**Proteome of juvenile rhesus macaque stomach [1-388 of 6605]**

Whole stomach tissue was taken from young female rhesus macaques, about three years old, as part of a survey of 30 tissues across the macaque lifespan. Tissue was lysed in urea and digested with trypsin. Proteins were quantified by data-independent acquisition mass spectrometry.

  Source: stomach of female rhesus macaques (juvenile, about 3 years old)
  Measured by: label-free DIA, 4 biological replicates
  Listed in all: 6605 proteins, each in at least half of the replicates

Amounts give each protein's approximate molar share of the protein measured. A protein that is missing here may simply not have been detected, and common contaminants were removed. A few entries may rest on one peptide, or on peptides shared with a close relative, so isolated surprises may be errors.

1. Actin, cytoplasmic 1 (ACTG1) [F6TII3]  7.5%
2. Actin, cytoplasmic 1 (ACTA2) [F7HJJ8]  4.9%
3. A0A1D5Q690  3.9%
4. Hemoglobin subunit epsilon 1 (HBB) [F7AV81]  3.6%
5. A0A1D5Q8M5  3.3%
6. Albumin (EGK_15803) [G7MT40]  2.8%
7. A0A1D5R944  2.6%
8. A0A1D5R3S0  2.4%
9. Actin, cytoplasmic 1 (LOC700393) [A0A1D5Q1A5]  1.7%
10. Histone H2B (H2BC10) [A0A1D5RH28]  1.7%
11. Histone H3 (LOC710748) [A0A1D5QT04]  1.3%
12. Anterior gradient 2, protein disulphide isomerase family member (AGR2) [F7HNR1]  1.2%
13. Desmin (DES) [F7ERR2]  1.1%
14. Globin C1 (GLNC1) [A0A1K0FU77]  1.1%
15. Tropomyosin alpha-3 chain isoform 2 (TPM3) [H9EN00]  1%
16. Transgelin (TAGLN) [F6WXC6]  1%
17. H9Z595  0.94%
18. Ig-like domain-containing protein (H9H2V9)  0.84%
19. Glyceraldehyde-3-phosphate dehydrogenase (GAPDH) [I2CWU4]  0.81%
20. Myosin-11 (MYH11) [A0A1D5R6W0]  0.78%
21. Pepsin A (PGA) [P11489]  0.76%
22. Elongation factor 1-alpha (EEF1A1) [F7AW94]  0.69%
23. Collagen alpha-2(I) chain (COL1A2) [H9Z2D1]  0.68%
24. Filamin A (FLNA) [F7GCM2]  0.65%
25. Tropomyosin 1 (TPM1) [F7GV61]  0.65%
26. Ig-like domain-containing protein (F6RL33)  0.63%
27. Keratin, type II cytoskeletal 8 (KRT8) [F6U9A3]  0.61%
28. Aldo-keto reductase family 1 member B10 (AKR1B10) [H9EX79]  0.6%
29. Myosin light chain 6 (MYL6) [F7HNE5]  0.52%
30. H1.4 linker histone, cluster member (H1-4) [F7HAN9]  0.51%
31. Vimentin (VIM) [G7N1N6]  0.5%
32. Calponin (CNN1) [G7NL83]  0.46%
33. Tropomyosin 2 (TPM2) [F7GSX6]  0.44%
34. A0A1D5QRV5  0.42%
35. Tropomyosin 4 (TPM4) [A0A1D5QZI4]  0.41%
36. Creatine kinase B-type (CKB) [A0A1D5RHN0]  0.35%
37. F7B0T9  0.35%
38. T-complex protein 1 subunit gamma (CCT3) [G7MDZ6]  0.33%
39. Profilin (PFN1) [F7H2A5]  0.32%
40. Gastrokine-1 (EGK_05401) [G7NA84]  0.32%
41. Decorin (DCN) [F6PRM5]  0.31%
42. Myosin light chain 9 (MYL9) [G7N4X7]  0.3%
43. Protein pS2 (EGK_13213) [G7MMJ9]  0.3%
44. S100 calcium binding protein P (S100P) [F6PWQ7]  0.29%
45. F7EZT6  0.29%
46. Ig-like domain-containing protein (F7DKI0)  0.29%
47. Collagen alpha-2(VI) chain (COL6A2) [F6XD59]  0.29%
48. Pyruvate kinase (PKM2) [I0FSN6]  0.28%
49. A0A1D5Q9B4  0.28%
50. ATP synthase subunit beta (ATP5F1B) [F6SIE0]  0.27%
51. A0A1D5QYU3  0.27%
52. Lumican (LUM) [F6PRP0]  0.26%
53. F7EKA5  0.26%
54. Heat shock cognate 71 kDa protein (HSPA8) [F6RLH5]  0.26%
55. Actin, cytoplasmic 1 (ACTA1) [F7HNV4]  0.24%
56. ATP synthase subunit alpha (ATP5F1A) [A0A1D5QD91]  0.24%
57. Myosin heavy chain 14 (MYH14) [F7BS31]  0.23%
58. Peptidyl-prolyl cis-trans isomerase A (TRIMCyp) [G9MAP5]  0.23%
59. Glutathione S-transferase (GSTP1) [H9Z845]  0.23%
60. Mimecan (OGN) [F6TE11]  0.22%
61. Heat shock protein beta-1 (HSPB1) [F6XTF7]  0.22%
62. Glutathione S-transferase (GSTA3) [F6WQV2]  0.22%
63. Heat shock protein 90 alpha family class B member 1 (HSP90AB1) [F7GST0]  0.22%
64. Lipase (LIPF) [F7FHQ4]  0.21%
65. A0A1D5QZP3  0.21%
66. Keratin, type I cytoskeletal 19 (KRT19) [F7A635]  0.21%
67. Protein disulfide-isomerase (PDIA3) [F6W4X0]  0.2%
68. Collagen alpha-1(VI) chain (EGK_13158) [G7MMF4]  0.19%
69. A0A1D5QP80  0.19%
70. A0A1D5R3A7  0.18%
71. Myosin light chain 12B (MYL12A) [F6RFU8]  0.18%
72. A0A1D5RC92  0.18%
73. Radixin (RDX) [A0A1D5Q9N1]  0.18%
74. phosphopyruvate hydratase (EGK_00189) [G7MGS1]  0.17%
75. Heat shock 70 kDa protein 6 (EGK_01542) [G7MEA5]  0.17%
76. Solute carrier family 25 member 43 (SLC25A43) [F7GUA1]  0.17%
77. Nucleoside diphosphate kinase (NME2) [F7H6X2]  0.16%
78. aldehyde dehydrogenase (NAD(+)) (ALDH1A1) [F6YY71]  0.16%
79. Thioredoxin (TXN) [F6RHG3]  0.16%
80. A0A1D5Q361  0.16%
81. Collagen alpha-3(VI) chain (COL6A3) [F7AG99]  0.16%
82. Malate dehydrogenase (MDH2) [G7MNY8]  0.16%
83. Cofilin 1 (CFL1) [A0A1D5QNJ4]  0.15%
84. IF rod domain-containing protein (EGK_07808) [G7NGD7]  0.15%
85. Fatty acid binding protein 5 (FABP5) [F6YIY5]  0.15%
86. Protein disulfide-isomerase (P4HB) [H9FV20]  0.15%
87. Annexin (ANXA5) [A0A1D5Q264]  0.15%
88. L-lactate dehydrogenase (LDHA) [F6R1N2]  0.14%
89. A0A1D5R9W7  0.14%
90. A0A1D5Q6J0  0.14%
91. Peptidyl-prolyl cis-trans isomerase (PPIB) [F7HFK5]  0.14%
92. Annexin (ANXA6) [H9YVM9]  0.14%
93. Peroxiredoxin-1 (PRDX1) [G7MGP8]  0.14%
94. Histone H2B (LOC714001) [F6TWY4]  0.13%
95. Actin-depolymerizing factor (EGK_02692) [G7N310]  0.13%
96. F6U045  0.13%
97. F7H4H9  0.13%
98. AHNAK nucleoprotein (AHNAK) [F6S2X3]  0.12%
99. Far upstream element-binding protein 2 (KHSRP) [H9FCF0]  0.12%
100. F7GMW9  0.12%
101. Gastricsin (PGC) [G7MPA3]  0.11%
102. F7HJ40  0.11%
103. F6SYJ3  0.11%
104. Potassium voltage-gated channel subfamily H member 5 (KCNH5) [F7DXE4]  0.11%
105. Calreticulin (CALR) [G7NLC3]  0.11%
106. Apolipoprotein A-I (APOA1) [F7FQM7]  0.1%
107. Prostate stem cell antigen (PSCA) [F7A4I1]  0.1%
108. Elongation factor 2 (EEF2) [A0A1D5QQX5]  0.1%
109. A0A1D5Q732  0.1%
110. Heterogeneous nuclear ribonucleoproteins A2/B1 (EGK_13841) [G7MLM6]  0.1%
111. F7HCD8  0.1%
112. Protein disulfide-isomerase (EGK_14307) [G7MN87]  0.1%
113. Keratin 18 (KRT18) [F6VBK4]  0.1%
114. A0A1D5QAJ7  0.1%
115. A0A1D5QQZ2  0.099%
116. CALRETICULIN=RUBELLA virus RNA binding protein (Q9TS71)  0.099%
117. Aldo-keto reductase family 1 member D1 (AKR1D1) [A0A1D5RJH1]  0.099%
118. Superoxide dismutase [Cu-Zn] (SOD1) [H9FMP4]  0.099%
119. Caldesmon (EGK_14156) [G7MMF1]  0.097%
120. L-lactate dehydrogenase (LDHB) [F7HQ10]  0.095%
121. aldehyde dehydrogenase (NAD(+)) (ALDH2) [F6USB4]  0.095%
122. Malate dehydrogenase (EGK_05375) [G7NA62]  0.094%
123. small monomeric GTPase (RAB1B) [H9EQD3]  0.094%
124. Trefoil factor 2 (EGK_13214) [G7MMK0]  0.093%
125. A0A1D5Q247  0.093%
126. Cytochrome c oxidase subunit 2 (MT-CO2) [P98038]  0.093%
127. Myosin-9 (MYH9) [H9EU84]  0.092%
128. Prosaposin (PSAP) [F7F380]  0.092%
129. Methanethiol oxidase (SELENBP1) [H9FCH1]  0.09%
130. Endoplasmic reticulum chaperone BIP (HSPA5) [F7C3R1]  0.088%
131. H1.5 linker histone, cluster member (H1-5) [G7MR94]  0.088%
132. Gastrokine-2 (GKN2) [F7C4F5]  0.086%
133. H9H2N4  0.086%
134. A0A1D5QVT4  0.086%
135. ADP-ribosylation factor (ARF1) [F7H235]  0.086%
136. Vinculin (VCL) [F7F2A5]  0.085%
137. Triosephosphate isomerase (TPI1) [H9ZD06]  0.085%
138. Serotransferrin (EGK_12095) [G7MJR4]  0.082%
139. Small ribosomal subunit protein uS3 (RPS3) [F7A782]  0.082%
140. Protein-glutamine gamma-glutamyltransferase 2 (TGM2) [F6ZTT6]  0.081%
141. Heat shock 70 kDa protein 1A/1B (HSPA1B) [G7MRK7]  0.081%
142. Collagen alpha-1(III) chain (EGK_04613) [G7N8H3]  0.08%
143. Aldo-keto reductase family 1 member C1 (AKR1C1) [H9FQN9]  0.08%
144. Large ribosomal subunit protein uL11 (RPL12) [F7AD35]  0.079%
145. Pyridine nucleotide-disulfide oxidoreductase domain-containing protein 2 (EGK_19960) [G7N0V6]  0.079%
146. Gelsolin (GSN) [F7HP21]  0.078%
147. A0A1D5RFA2  0.078%
148. Aldo-keto reductase family 1, member C2 (AKR1C4) [F7C4H0]  0.078%
149. Cathepsin E (CTSE) [F7E8J7]  0.077%
150. A0A1D5QDB6  0.076%
151. Ubiquitin-ribosomal protein eS31 fusion protein (RPS27A) [F6Q836]  0.076%
152. Small ribosomal subunit protein uS2 (LOC106996346) [F6U6B5]  0.075%
153. Isocitrate dehydrogenase [NADP] (EGK_17828) [G7MVX9]  0.075%
154. Solute carrier family 25 member 3 (SLC25A3) [F6TUD5]  0.074%
155. Alpha-1-antitrypsin (SERPINA1) [F6SEN6]  0.073%
156. A0A1D5QR26  0.073%
157. A0A1D5QRL3  0.072%
158. Prolargin (PRELP) [F7FA61]  0.07%
159. Ig-like domain-containing protein (F6QQP0)  0.07%
160. I2CYD2  0.07%
161. Ig-like domain-containing protein (EGK_18625) [G7MWV9]  0.069%
162. A0A1D5QNL2  0.069%
163. Collagen type IV alpha 2 chain (COL4A2) [F6X897]  0.068%
164. 60 kDa heat shock protein, mitochondrial (HSPD1) [H9FTU5]  0.068%
165. Phosphoglycerate kinase (PGK1) [I0FSL5]  0.067%
166. Protein S100 (S100A6) [F7DI51]  0.067%
167. Cathepsin D (IFITM10) [F7H7Y3]  0.066%
168. 5-taurinomethyluridine-[tRNA] synthase subunit MTO1, mitochondrial (MTO1) [A0A1D5RAJ4]  0.066%
169. Talin 1 (TLN1) [F7HL22]  0.066%
170. Non-selective voltage-gated ion channel VDAC2 (VDAC2) [F7EV45]  0.065%
171. I0FIM4  0.065%
172. Large ribosomal subunit protein P2 (RPLP2) [F7BM66]  0.065%
173. F6TVL9  0.064%
174. Peroxiredoxin-2 (PRDX2) [G7NLB5]  0.064%
175. Carbonic anhydrase (EGK_19091) [G7MZP3]  0.062%
176. Heterogeneous nuclear ribonucleoprotein K (HNRNPK) [F6VJH6]  0.062%
177. 40S ribosomal protein S8 (RPS8) [F7DV33]  0.062%
178. Ig-like domain-containing protein (EGK_18628) [G7MWW2]  0.062%
179. Cytochrome c (CYCS) [G7MPT8]  0.061%
180. Phosphatidylethanolamine-binding protein 1 (PEBP1) [F5CI18]  0.06%
181. Poly(rC)-binding protein 1 (PCBP1) [G7NA92]  0.06%
182. Dolichyl-diphosphooligosaccharide--protein glycosyltransferase subunit 1 (RPN1) [F7HFE5]  0.059%
183. Myosin light chain kinase, smooth muscle (MYLK) [H9F768]  0.059%
184. WD repeat-containing protein 1 (WDR1) [H9ET64]  0.059%
185. Peroxiredoxin-6 (PRDX6) [F7F6H0]  0.059%
186. A0A1D5R4U5  0.058%
187. NADP-dependent oxidoreductase domain-containing protein (EGK_00310) [G7MHC0]  0.058%
188. small monomeric GTPase (RAC1) [H9ZBW3]  0.057%
189. A0A1D5QPJ7  0.057%
190. RNA helicase (EGK_14701) [G7MRH9]  0.056%
191. Methenyltetrahydrofolate synthase domain-containing protein (MTHFSD) [F7D305]  0.056%
192. GTP-binding nuclear protein Ran (RAN) [A0A1D5Q7K4]  0.055%
193. Creatine kinase U-type, mitochondrial (CKMT1A) [H9F1L5]  0.055%
194. A0A1D5Q0T7  0.055%
195. Adenosylhomocysteinase (AHCY) [H9ES33]  0.054%
196. Aldehyde dehydrogenase 1 family member A2 (ALDH1A2) [I2CVL1]  0.054%
197. Synemin isoform A (SYNM) [H9FRZ5]  0.054%
198. Histone H2A (H2AZ1) [F7GXJ5]  0.054%
199. Thioredoxin-dependent peroxide reductase, mitochondrial (PRDX3) [A0A1D5Q4H6]  0.054%
200. Electron transfer flavoprotein subunit beta (ETFB) [H9ETC5]  0.054%
201. ATP synthase peripheral stalk subunit OSCP, mitochondrial (DONSON) [F6S4N7]  0.054%
202. Tubulin beta chain (TUBB2B) [I0FPV7]  0.053%
203. A0A1D5Q4D3  0.052%
204. pepsin A (LOC694646) [F7D2M9]  0.051%
205. Clathrin heavy chain (CLTC) [A0A1D5R8V0]  0.05%
206. Peroxiredoxin-5 (PRDX5) [H9H3L9]  0.05%
207. Cytochrome b-c1 complex subunit 1, mitochondrial (UQCRC1) [F6PJS7]  0.05%
208. EH domain containing 2 (EHD2) [G7NNN2]  0.049%
209. Heteroous nuclear ribonucleoprotein H1 (HNRNPH1) [F7G3L4]  0.049%
210. Coactosin-like protein (COTL1) [F7F1L7]  0.048%
211. A0A1D5RDJ3  0.048%
212. Nuclear autoantigenic sperm protein (NASP) [F7F508]  0.048%
213. Collagen type IV alpha 3 chain (COL4A3) [F6ZKG7]  0.048%
214. A0A1D5QWN7  0.048%
215. Cysteine-rich protein 1 (CRIP1) [F7DI11]  0.048%
216. Endoplasmic reticulum resident protein 29 (ERP29) [F6QVU7]  0.047%
217. Cytochrome c oxidase subunit 5A, mitochondrial (COX5A) [G7MYC6]  0.047%
218. A0A1D5Q5N4  0.047%
219. NADP-dependent oxidoreductase domain-containing protein (EGK_00311) [G7MHC1]  0.047%
220. Heterogeneous nuclear ribonucleoprotein U (HNRNPU) [F6R0Z9]  0.046%
221. 14-3-3 protein epsilon (YWHAE) [A0A1D5Q9M4]  0.046%
222. Uncharacterized protein (F6WA43)  0.046%
223. A0A1D5R456  0.046%
224. F7FKY6  0.046%
225. Small ribosomal subunit protein uS15 (RPS13) [F6Y9M4]  0.045%
226. Transforming growth factor-beta-induced protein ig-h3 (TGFBI) [F6YTU1]  0.045%
227. F7HUG3  0.045%
228. Cysteine dioxygenase (CDO1) [F7DU10]  0.045%
229. Integrin beta (ITGB1) [F7EUS3]  0.045%
230. Dermatopontin (DPT) [G7MF99]  0.045%
231. Ras-related protein Rab-35 (RAB35) [H9EPF1]  0.045%
232. Small ribosomal subunit protein uS13 (EGK_14778) [G7MRP7]  0.045%
233. Sodium/potassium-transporting ATPase subunit alpha (ATP1A2) [A0A1D5R1L9]  0.045%
234. A0A1D5R005  0.044%
235. Filamin C (FLNC) [A0A1D5QPK8]  0.044%
236. Chloride intracellular channel protein (CLIC1) [H9EMZ8]  0.044%
237. Calnexin (EGK_17229) [G7MUJ0]  0.044%
238. 60S acidic ribosomal protein P0 (GCN1) [F7HRN7]  0.044%
239. F6ZCC4  0.044%
240. Caveolae associated protein 1 (CAVIN1) [G7NIL2]  0.044%
241. Annexin A10 (ANXA10) [A0A1D5Q3F4]  0.043%
242. Large ribosomal subunit protein P1 (RPLP1) [F6TQ53]  0.043%
243. A0A1D5QFW0  0.043%
244. A0A1D5QZ96  0.043%
245. EF-hand calcium-binding domain-containing protein 11 (CALM1) [F7EDG8]  0.043%
246. Basement membrane-specific heparan sulfate proteoglycan core protein (EGK_00344) [G7MHF2]  0.043%
247. Reticulon (RTN4) [F6UZQ6]  0.042%
248. A0A1D5RD06  0.042%
249. Vesicle-trafficking protein SEC22b (SEC22B) [F7DJM1]  0.042%
250. Small ribosomal subunit protein uS9 (RPS16) [F6T928]  0.042%
251. Transitional endoplasmic reticulum ATPase (EGK_07584) [G7NFE9]  0.042%
252. Fibrinogen alpha chain (FGA) [P68110]  0.041%
253. F7FFN3  0.041%
254. A0A1D5QCV8  0.041%
255. Citrate synthase (CS) [G7N7C4]  0.041%
256. Keratin, type I cytoskeletal 20 (KRT20) [F7B5A6]  0.04%
257. Beta-enolase (ENO3) [F7E3W2]  0.04%
258. Actin-related protein 3 (ACTR3) [H9FNE9]  0.04%
259. ATP synthase subunit gamma (ATP5F1C) [I0FJ47]  0.04%
260. Plastin-3 (PLS3) [H9ZA70]  0.04%
261. Transaldolase (TALDO1) [F6QDW4]  0.04%
262. Nucleolin (EGK_04889) [G7N953]  0.04%
263. F6QN95  0.04%
264. 60S ribosomal protein L6 (RPL6) [F6WKH0]  0.039%
265. Sodium/potassium-transporting ATPase subunit beta (ATP1B1) [F7GY84]  0.039%
266. Galectin (LGALS4) [F6XH16]  0.039%
267. A0A1D5QA62  0.039%
268. Histone H4 (HIST1H4H) [H9FCA9]  0.039%
269. S-formylglutathione hydrolase (ESD) [H9FR54]  0.039%
270. Dolichyl-diphosphooligosaccharide--protein glycosyltransferase 48 kDa subunit (DDOST) [A0A1D5QM14]  0.039%
271. Myosin light chain kinase 2, skeletal/cardiac muscle (MYLK2) [F6SXZ6]  0.038%
272. Thioredoxin domain-containing protein 5 (TXNDC5) [F7E4H1]  0.038%
273. A0A1D5QT60  0.038%
274. Superoxide dismutase [Mn], mitochondrial (SOD2) [Q8HXP2]  0.038%
275. Polymeric immunoglobulin receptor (PIGR) [F6WY82]  0.038%
276. Phosphoglucomutase 5 (PGM5) [F7HU87]  0.038%
277. Arp2/3 complex 34 kDa subunit (ARPC2) [A0A1D5RJ31]  0.038%
278. Smoothelin (SMTN) [F6RUG5]  0.038%
279. ADP/ATP translocase (SLC25A4) [F6QA37]  0.037%
280. Katanin p60 ATPase-containing subunit A-like 2 (KATNAL2) [F7DD56]  0.037%
281. A0A1D5Q5I8  0.037%
282. Aldo-keto reductase family 1 member B (AKR1B1) [A0A1D5Q119]  0.037%
283. Flavin reductase (NADPH) (BLVRB) [G7NLH4]  0.037%
284. Amine oxidase (AOC3) [A0A1D5QES5]  0.037%
285. Elongation factor 1-delta (PYCR3) [F7GRR3]  0.037%
286. Annexin (ANXA4) [A0A1D5R5Q6]  0.037%
287. F6S4I0  0.037%
288. Caveolin-1 (CAV1) [F7C1V2]  0.037%
289. Large ribosomal subunit protein eL30 (RPL30) [F7GQT7]  0.037%
290. E2 ubiquitin-conjugating enzyme (UBE2N) [A0A1D5QUF9]  0.037%
291. F6SAK8  0.037%
292. Sodium/potassium-transporting ATPase subunit alpha (ATP1A1) [F7HE84]  0.037%
293. T-complex protein 1 subunit theta (CCT8) [G7MN53]  0.037%
294. A0A1D5QNS3  0.037%
295. FAU ubiquitin like and ribosomal protein S30 fusion (FAU) [F6ZWF5]  0.037%
296. Heterogeneous nuclear ribonucleoprotein A1 isoform b (HNRNPA1) [F7HT55]  0.036%
297. Glutathione S-transferase (GSTM2) [A0A023JBX5]  0.036%
298. Large ribosomal subunit protein uL5 (ELOA) [A0A1D5Q6E7]  0.036%
299. Isocitrate dehydrogenase [NADP] (EGK_04742) [G7N8S7]  0.036%
300. RNA helicase (DDX17) [F6R2W4]  0.036%
301. Ras homolog family member A (RHOA) [G7MIM5]  0.036%
302. Trifunctional enzyme subunit alpha, mitochondrial (HADHA) [I0FL67]  0.035%
303. F7HH64  0.035%
304. Glutathione S-transferase (GSTM1) [I2CUM7]  0.035%
305. A0A1D5QN55  0.035%
306. A0A1D5QS47  0.035%
307. Transketolase (TKT) [I0FJ64]  0.035%
308. Creatine kinase U-type, mitochondrial (EGK_17428) [G7MX10]  0.035%
309. Laminin subunit gamma-1 (EGK_01867) [G7MF40]  0.035%
310. Cell division control protein 42 homolog (CDC42) [F7FVX9]  0.034%
311. 40S ribosomal protein S12 (LOC706087) [F7HDP3]  0.034%
312. ATP synthase subunit a (ATP6) [A0A088CFX3]  0.034%, found in 3 of 4
313. Ubiquitin-like modifier-activating enzyme 1 (UBA1) [G7NT38]  0.034%
314. Ubiquinol-cytochrome c reductase core protein II (UQCRC2) [F6QWF3]  0.033%
315. Cytochrome c oxidase subunit 6B1 (COX6B1) [Q53CG4]  0.033%
316. Large ribosomal subunit protein eL14 (RPL14) [I2CUA4]  0.033%
317. Actin-related protein 2/3 complex subunit 4 (ARPC4) [F7GWC3]  0.033%
318. Annexin (ANXA1) [F7D2H1]  0.032%
319. Formin 1 (FMN1) [F7GS93]  0.032%
320. 14-3-3 protein gamma (YWHAG) [F6XLR8]  0.031%
321. small monomeric GTPase (RAB11B) [H9ZFC3]  0.031%
322. Aldehyde dehydrogenase (ALDH3A1) [F7BG63]  0.031%
323. F7H1H7  0.031%
324. Poly(rC) binding protein 2 (PCBP2) [F7HME5]  0.031%
325. Ribosomal protein (EGK_14818) [F7AMQ7]  0.031%
326. small monomeric GTPase (RAP1A) [F7GH95]  0.031%
327. F6TLV2  0.031%
328. Myosin light chain 1/3, skeletal muscle isoform (MYL1) [G7N8T7]  0.031%
329. Heat shock protein beta-6 (HSPB6) [F6PQ65]  0.031%
330. A0A1D5QJJ6  0.031%
331. Heterogeneous nuclear ribonucleoprotein D0 (HNRNPD) [F7APH2]  0.031%
332. Large ribosomal subunit protein uL30 (RPL7) [F7DC09]  0.031%
333. G7MS41  0.031%
334. 14-3-3 protein eta (YWHAH) [F6RIX6]  0.031%
335. Plectin (PLEC) [F6X5W2]  0.03%
336. A0A1D5R0K1  0.03%
337. Cytochrome c oxidase subunit 6C (COX6C) [F7HLV2]  0.03%
338. A0A1D5R7T7  0.03%
339. Phosphoglycerate mutase (PGAM1) [F7GGM3]  0.03%
340. I2CTI4  0.03%
341. Coatomer subunit alpha (COPA) [H9FPZ1]  0.03%
342. Ciliary rootlet coiled-coil, rootletin (CROCC) [F7F2G6]  0.03%
343. Rho GDP-dissociation inhibitor 1 (ARHGDIA) [H9FB02]  0.03%
344. A0A1D5RK31  0.03%
345. A0A1D5QQ20  0.03%
346. 14-3-3 protein beta/alpha (YWHAB) [F6XFG9]  0.03%
347. F7EU16  0.03%
348. A0A1D5RJF7  0.029%
349. Catalase (CAT) [G7NDL6]  0.029%
350. Amine oxidase (MAOB) [F7D3H3]  0.029%
351. I2CUW4  0.029%
352. Moesin (MSN) [F6RKW0]  0.029%
353. Electron transfer flavoprotein subunit alpha (ETFA) [F7GP40]  0.029%
354. A0A1D5Q1G9  0.029%
355. Acetyl-CoA acetyltransferase, mitochondrial (ACAT1) [F6XC62]  0.029%
356. hexokinase (EGK_19775) [G7N2A3]  0.029%
357. A0A1D5QW32  0.029%
358. Glutamate dehydrogenase 1, mitochondrial (GLUD1) [H9Z7V8]  0.029%
359. Asporin (ASPN) [G7NF18]  0.029%
360. Staphylococcal nuclease domain-containing protein (SND1) [G7MMA3]  0.029%
361. A0A1D5QS65  0.029%
362. Alcohol dehydrogenase 1B (class I), beta polypeptide (LOC711061) [F6XW38]  0.029%
363. A0A1D5QBY1  0.029%
364. Methylmalonate-semialdehyde/malonate-semialdehyde dehydrogenase [acylating], mitochondrial (ALDH6A1) [F7E2B9]  0.029%
365. Creatine kinase M-type (CKM) [F6ZLQ5]  0.028%
366. F6XFK1  0.028%
367. 40S ribosomal protein S25 (F7FNK7)  0.028%
368. Non-selective voltage-gated ion channel VDAC3 (VDAC3) [H9EMH4]  0.028%
369. Elongation factor Tu (TUFM) [F7ELD6]  0.028%
370. Cytosolic non-specific dipeptidase (CNDP1) [F7EW08]  0.028%
371. 15-oxoprostaglandin 13-reductase (F7BC73)  0.028%
372. A0A1D5Q4L3  0.028%
373. Guanine nucleotide-binding protein G(i) subunit alpha-2 (GNAI2) [H9FAQ5]  0.028%
374. F7B4B7  0.027%
375. A0A1D5QYM6  0.027%
376. F6YW79  0.027%
377. ADP-ribosylation factor (EGK_11536) [G7ML03]  0.027%
378. Sorcin (SRI) [A0A1D5Q407]  0.027%
379. Keratin, type I cytoskeletal 20 (EGK_08670) [G7NIA2]  0.027%
380. Sulfide:quinone oxidoreductase, mitochondrial (SQOR) [F6S067]  0.027%
381. CD59 glycoprotein (C14H11orf91) [A0A1D5RK97]  0.027%
382. Lectin, mannose binding 2 (LMAN2) [F7FQ55]  0.027%
383. Heterogeneous nuclear ribonucleoprotein D-like (HNRNPDL) [F6QIA8]  0.027%
384. MacroH2A.1 histone (MACROH2A1) [F7BA25]  0.027%
385. Peptidase S1 domain-containing protein (EGK_12957) [G7NQN4]  0.027%
386. Sulfurtransferase (TST) [F7ENR1]  0.027%
387. Aspartate aminotransferase (GOT2) [H9FT65]  0.027%
388. ST13 Hsp70 interacting protein (ST13) [F6T7N7]  0.026%

Alongside cytoskeletal and smooth-muscle proteins from the muscular wall (desmin, transgelin, myosin-11, calponin), the list includes mucosal secretory products such as pepsin A, gastrokine-1, the trefoil protein pS2 and AGR2. Haemoglobin, albumin and immunoglobulins come from blood held in the tissue.